tbc1d4, TBC1 domain family, member 4, Danio rerio

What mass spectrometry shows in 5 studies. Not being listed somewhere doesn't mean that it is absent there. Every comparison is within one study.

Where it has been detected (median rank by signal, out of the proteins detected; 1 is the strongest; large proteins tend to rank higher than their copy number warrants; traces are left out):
- ventricle  rank 2100 of 5000 (1 study)
- embryo  rank 3400 of 7700 (1 study)
- atrium  rank 3000 of 5300 (1 study)
- larval trunk  rank 3300 of 5700 (1 study)
- sperm  rank 3100 of 4700 (1 study)

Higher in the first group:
- zebrafish PAC2 embryonic cell line cultured cells; day 18 (early stationary phase) vs day 7 (mid-exponential phase): 1.6× (n=3)